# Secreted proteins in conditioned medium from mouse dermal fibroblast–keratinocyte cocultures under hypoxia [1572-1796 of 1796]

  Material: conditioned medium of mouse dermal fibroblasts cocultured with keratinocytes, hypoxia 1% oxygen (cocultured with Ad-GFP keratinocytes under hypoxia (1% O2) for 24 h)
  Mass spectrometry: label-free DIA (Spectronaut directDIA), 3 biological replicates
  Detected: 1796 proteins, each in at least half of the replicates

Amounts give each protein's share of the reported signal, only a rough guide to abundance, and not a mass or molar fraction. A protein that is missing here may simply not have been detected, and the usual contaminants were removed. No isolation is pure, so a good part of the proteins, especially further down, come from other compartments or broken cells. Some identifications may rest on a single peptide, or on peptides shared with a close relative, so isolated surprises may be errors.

symbol	protein_name	share (ppm)	found_in
Orm1	Alpha-1-acid glycoprotein 1	22	3/3
Cxcl12	Stromal cell-derived factor 1	22	2/3
Czib	CXXC motif containing zinc binding protein	22	3/3
Creld2	Protein disulfide isomerase Creld2	22	3/3
Lbp	Lipopolysaccharide-binding protein	22	3/3
Efnb1	Ephrin-B1	22	3/3
Purb	Transcriptional regulator protein Pur-beta	22	3/3
Hmgn2	Non-histone chromosomal protein HMG-17	22	3/3
Flii	Protein flightless-1 homolog	22	3/3
Swap70	Switch-associated protein 70	22	3/3
Gzmc	Granzyme C	22	3/3
Eea1	Early endosome antigen 1	22	3/3
Dsg2	Desmoglein-2	22	3/3
Rab1b	Ras-related protein Rab-1B	21	3/3
Bpgm	Bisphosphoglycerate mutase	21	2/3
Acat1	Acetyl-CoA acetyltransferase, mitochondrial	21	2/3
Snrnp70	U1 small nuclear ribonucleoprotein 70 kDa	21	3/3
Ppme1	Protein phosphatase methylesterase 1	21	2/3
C1qbp	Complement component 1 Q subcomponent-binding protein, mitochondrial	21	3/3
Uba5	Ubiquitin-like modifier-activating enzyme 5	21	3/3
Ttll12	Tubulin--tyrosine ligase-like protein 12	21	3/3
Cd47	Leukocyte surface antigen CD47	21	3/3
Nsf	Vesicle-fusing ATPase	21	2/3
C1qtnf6	Complement C1q tumor necrosis factor-related protein 6	21	3/3
Atp6v1e1	V-type proton ATPase subunit E 1	21	3/3
Os9	Protein OS-9	20	3/3
Dctn6	Dynactin subunit 6	20	2/3
Sulf2	Extracellular sulfatase Sulf-2	20	3/3
Wfdc2	WAP four-disulfide core domain protein 2	20	2/3
Cr1l	Complement component receptor 1-like protein	20	3/3
Dpep1	Dipeptidase 1	20	3/3
Itga1	Integrin alpha-1	20	3/3
Appl1	DCC-interacting protein 13-alpha	20	3/3
Il1rn	Interleukin-1 receptor antagonist protein	20	3/3
Smpd1	Sphingomyelin phosphodiesterase	20	3/3
Sema5a	Semaphorin-5A	20	3/3
Prpf8	Pre-mRNA-processing-splicing factor 8	20	3/3
Cul1	Cullin-1	20	2/3
Rbp1	Retinol-binding protein 1	19	3/3
Mpst	3-mercaptopyruvate sulfurtransferase	19	3/3
Prrc2c	Protein PRRC2C	19	3/3
Fbn2	Fibrillin-2	19	2/3
Ado	2-aminoethanethiol dioxygenase	19	3/3
Hcfc1	Host cell factor 1	19	3/3
Tjp1	Tight junction protein 1	19	3/3
Snx5	Sorting nexin-5	19	3/3
Ddi2	Protein DDI1 homolog 2	19	3/3
Tfrc	Transferrin receptor protein 1	19	3/3
Dkc1	H/ACA ribonucleoprotein complex subunit DKC1	18	3/3
Tnks1bp1	182 kDa tankyrase-1-binding protein	18	3/3
Snx4	Sorting nexin-4	18	3/3
Akap12	A-kinase anchor protein 12	18	3/3
Drg1	Developmentally-regulated GTP-binding protein 1	18	3/3
Adgrl2	Adhesion G protein-coupled receptor L2	18	3/3
Dnaja1	DnaJ homolog subfamily A member 1	18	3/3
Ddx46	Probable ATP-dependent RNA helicase DDX46	18	3/3
Eif4ebp1	Eukaryotic translation initiation factor 4E-binding protein 1	17	3/3
Nenf	Neudesin	17	3/3
Gmppa	Mannose-1-phosphate guanylyltransferase regulatory subunit alpha	17	3/3
Pawr	PRKC apoptosis WT1 regulator protein	17	3/3
Setd3	Actin-histidine N-methyltransferase	17	3/3
Cdk1/Cdk2/Cdk3	Cyclin-dependent kinase 1	17	3/3
Ipo9	Importin-9	17	3/3
Hmbs	Porphobilinogen deaminase	17	3/3
S100a16	Protein S100-A16	17	3/3
Camk2g	Calcium/calmodulin-dependent protein kinase type II subunit gamma	17	2/3
Poglut3	Protein O-glucosyltransferase 3	16	2/3
Sirpa	Tyrosine-protein phosphatase non-receptor type substrate 1	16	3/3
Twf2	Twinfilin-2	16	2/3
Nudt2	Bis(5'-nucleosyl)-tetraphosphatase [asymmetrical]	16	3/3
Anp32e	Acidic leucine-rich nuclear phosphoprotein 32 family member E	16	3/3
Ciapin1	Anamorsin	16	2/3
Eef1e1	Eukaryotic translation elongation factor 1 epsilon-1	16	3/3
Dnase2	Deoxyribonuclease-2-alpha	16	3/3
Ccdc22	Coiled-coil domain-containing protein 22	16	2/3
Lpar1	Lysophosphatidic acid receptor 1	16	3/3
P3h3	Prolyl 3-hydroxylase 3	16	3/3
Stard5	StAR-related lipid transfer protein 5	16	3/3
Sh3bgrl2	SH3 domain-binding glutamic acid-rich-like protein 2	16	3/3
Tollip	Toll-interacting protein	15	3/3
Elovl1	Very long chain fatty acid elongase 1	15	2/3
Lad1	Ladinin-1	15	3/3
Nrbp1	Nuclear receptor-binding protein	15	3/3
Ogdh	2-oxoglutarate dehydrogenase complex component E1	15	3/3
Fam114a1	Protein Noxp20	15	2/3
Ktn1	Kinectin	15	3/3
Cops7a	COP9 signalosome complex subunit 7a	15	3/3
Sema3d	Semaphorin-3D	15	3/3
Clip1	CAP-Gly domain-containing linker protein 1	15	3/3
Carm1	Histone-arginine methyltransferase CARM1	15	3/3
Tmem43	Transmembrane protein 43	15	3/3
Acaa2	3-ketoacyl-CoA thiolase, mitochondrial	15	2/3
RTRAF	RNA transcription, translation and transport factor protein	15	2/3
Tyrp1	5,6-dihydroxyindole-2-carboxylic acid oxidase	15	3/3
Wdfy1	WD repeat and FYVE domain-containing protein 1	15	3/3
Ubap2	Ubiquitin-associated protein 2	15	3/3
Cryab	Alpha-crystallin B chain	15	3/3
Wnt5a	Protein Wnt-5a	15	3/3
Adamtsl4	ADAMTS-like protein 4	15	3/3
Psmg1	Proteasome assembly chaperone 1	15	3/3
Ddx19a/Ddx25	ATP-dependent RNA helicase DDX19A	15	3/3
Cul3	Cullin-3	14	3/3
Cpox	Oxygen-dependent coproporphyrinogen-III oxidase, mitochondrial	14	3/3
Phldb2	Pleckstrin homology-like domain family B member 2	14	3/3
H2az1/H2az2	Histone H2A.Z	14	2/3
Nudcd2	NudC domain-containing protein 2	14	2/3
Sec23ip	SEC23-interacting protein	14	2/3
Ipo4	Importin-4	14	3/3
Eif3k	Eukaryotic translation initiation factor 3 subunit K	14	3/3
U2af1	Splicing factor U2AF 35 kDa subunit	14	3/3
Upf1	Regulator of nonsense transcripts 1	14	3/3
Adam8	Disintegrin and metalloproteinase domain-containing protein 8	14	3/3
Srrm1	Serine/arginine repetitive matrix protein 1	14	3/3
Grpel1	GrpE protein homolog 1, mitochondrial	14	3/3
Pofut2	GDP-fucose protein O-fucosyltransferase 2	14	2/3
Aak1	AP2-associated protein kinase 1	14	2/3
Ssb	Lupus La protein homolog	13	3/3
Slc7a1	High affinity cationic amino acid transporter 1	13	3/3
Bicd2	Protein bicaudal D homolog 2	13	3/3
Notch2	Neurogenic locus notch homolog protein 2	13	3/3
Sf3a2	Splicing factor 3A subunit 2	13	3/3
Scrn1	Secernin-1	13	3/3
Cnot3	CCR4-NOT transcription complex subunit 3	13	3/3
Polr2h	DNA-directed RNA polymerases I, II, and III subunit RPABC3	13	2/3
Ifi204	Interferon-activable protein 204	13	3/3
Pea15	Astrocytic phosphoprotein PEA-15	13	3/3
Lsm4	U6 snRNA-associated Sm-like protein LSm4	13	2/3
Rpl32	Large ribosomal subunit protein eL32	13	3/3
Stk24/Stk25	Serine/threonine-protein kinase 24	13	2/3
Ublcp1	Ubiquitin-like domain-containing CTD phosphatase 1	13	2/3
Colec12	Collectin-12	12	3/3
Galnt10	Polypeptide N-acetylgalactosaminyltransferase 10	12	3/3
Tmed2	Transmembrane emp24 domain-containing protein 2	12	2/3
Xrn2	5'-3' exoribonuclease 2	12	2/3
Serpinb1a	Leukocyte elastase inhibitor A	12	2/3
Sdha	Succinate dehydrogenase [ubiquinone] flavoprotein subunit, mitochondrial	12	3/3
Ddx1	ATP-dependent RNA helicase DDX1	12	3/3
Map1s	Microtubule-associated protein 1S	12	3/3
Zbtb8os	Protein archease	12	2/3
Erc1	ELKS/Rab6-interacting/CAST family member 1	12	3/3
Cwc15	Spliceosome-associated protein CWC15 homolog	12	3/3
Safb	Scaffold attachment factor B1	12	2/3
Slc16a1	Monocarboxylate transporter 1	12	3/3
Smarce1	SWI/SNF-related matrix-associated actin-dependent regulator of chromatin subfamily E member 1	12	2/3
Ago2	Protein argonaute-2	12	3/3
Capn1	Calpain-1 catalytic subunit	11	3/3
Pcsk5	Proprotein convertase subtilisin/kexin type 5	11	2/3
Tsnax	Translin-associated protein X	11	3/3
Uap1	UDP-N-acetylhexosamine pyrophosphorylase	11	3/3
Eci1	Enoyl-CoA delta isomerase 1, mitochondrial	11	3/3
Gnpnat1	Glucosamine 6-phosphate N-acetyltransferase	11	2/3
Tcof1	Treacle protein	11	3/3
Usp39	Ubiquitin carboxyl-terminal hydrolase 39	11	3/3
Acp2	Lysosomal acid phosphatase	11	3/3
Apbb1ip	Amyloid beta A4 precursor protein-binding family B member 1-interacting protein	11	2/3
H2ac20/Hist2h2aa1	Histone H2A type 2-C	11	3/3
Tmem132a	Transmembrane protein 132A	11	3/3
Tspan9	Tetraspanin-9	11	3/3
Osbp	Oxysterol-binding protein 1	11	3/3
Itgb5	Integrin beta-5	10	2/3
Hhipl1	HHIP-like protein 1	10	2/3
Mcm7	DNA replication licensing factor MCM7	10	2/3
Cryzl1	Quinone oxidoreductase-like protein 1	10	2/3
Srp14	Signal recognition particle 14 kDa protein	10	2/3
Bag6	Large proline-rich protein BAG6	10	2/3
Dnajb4	DnaJ homolog subfamily B member 4	10	3/3
Nln	Neurolysin, mitochondrial	10	2/3
Ranbp3	Ran-binding protein 3	9.9	3/3
Rgs10	Regulator of G-protein signaling 10	9.7	2/3
Ube3a	Ubiquitin-protein ligase E3A	9.6	3/3
Tspan31	Tetraspanin-31	9.4	3/3
Ano6	Anoctamin-6	9.3	2/3
Nckap1	Nck-associated protein 1	9.2	3/3
Uba6	Ubiquitin-like modifier-activating enzyme 6	9	3/3
Cbx5	Chromobox protein homolog 5	8.9	2/3
Sra1	Steroid receptor RNA activator 1	8.9	2/3
Rwdd1	RWD domain-containing protein 1	8.6	2/3
Hspbp1	Hsp70-binding protein 1	8.6	2/3
Supt16h	FACT complex subunit SPT16	8.5	3/3
Bin1	Myc box-dependent-interacting protein 1	8.4	2/3
Trappc6b	Trafficking protein particle complex subunit 6B	8.1	2/3
Atp6v1h	V-type proton ATPase subunit H	8.1	2/3
Usp47	Ubiquitin carboxyl-terminal hydrolase 47	8.1	3/3
Rab35	Ras-related protein Rab-35	7.7	3/3
Ephb2	Ephrin type-B receptor 2	7.6	2/3
Lypla1	Acyl-protein thioesterase 1	7.4	2/3
Ppp4r3a	Serine/threonine-protein phosphatase 4 regulatory subunit 3A	7.3	2/3
Chd4	Chromodomain-helicase-DNA-binding protein 4	7.2	3/3
Mamdc2	MAM domain-containing protein 2	7.2	2/3
Ankfy1	Rabankyrin-5	7.2	3/3
Sh3gl1	Endophilin-A2	7	2/3
Acadl	Long-chain specific acyl-CoA dehydrogenase, mitochondrial	6.9	2/3
Anpep	Aminopeptidase N	6.9	2/3
Fis1	Mitochondrial fission 1 protein	6.8	3/3
Ndufa7	NADH dehydrogenase [ubiquinone] 1 alpha subcomplex subunit 7	6.8	2/3
Alkbh3	Alpha-ketoglutarate-dependent dioxygenase alkB homolog 3	6.7	2/3
Lin7c	Protein lin-7 homolog C	6.6	2/3
Golga2	Golgin subfamily A member 2	6.5	2/3
Maged1	Melanoma-associated antigen D1	6.5	2/3
Ampd3	AMP deaminase 3	6.4	3/3
Nupr1	Nuclear protein 1	6.3	2/3
Huwe1	E3 ubiquitin-protein ligase HUWE1	6.3	3/3
Larp1	La-related protein 1	6.2	2/3
Eif4g2	Eukaryotic translation initiation factor 4 gamma 2	6.1	2/3
Mthfd1	C-1-tetrahydrofolate synthase, cytoplasmic	6.1	2/3
Rab8a	Ras-related protein Rab-8A	6	2/3
Igbp1/Igbp1b	Immunoglobulin-binding protein 1	5.9	2/3
Kazald1	Kazal-type serine protease inhibitor domain-containing protein 1	5.9	2/3
Eif2b2	Translation initiation factor eIF2B subunit beta	5.8	2/3
Tll1	Tolloid-like protein 1	5.6	2/3
Ube2o	(E3-independent) E2 ubiquitin-conjugating enzyme UBE2O	5.5	2/3
Asph	Aspartyl/asparaginyl beta-hydroxylase	5.3	2/3
Edn2	Endothelin-2	5.1	2/3
Aldh18a1	Delta-1-pyrroline-5-carboxylate synthase	4.3	2/3
Eppk1	Epiplakin	4.3	2/3
Kremen1	Kremen protein 1	4.2	2/3
Ggta1	N-acetyllactosaminide alpha-1,3-galactosyltransferase	4.1	2/3
Srek1	Splicing regulatory glutamine/lysine-rich protein 1	3.5	2/3
Pef1	Peflin	3.5	2/3
Metap2	Methionine aminopeptidase 2	3.3	2/3
P10404	MLV-related proviral Env polyprotein	3.3	2/3
Spag7	Sperm-associated antigen 7	2.9	2/3
Tbcd	Tubulin-specific chaperone D	2.3	2/3
Tdp1	Tyrosyl-DNA phosphodiesterase 1	2.2	2/3
Ddrgk1	DDRGK domain-containing protein 1	2.2	2/3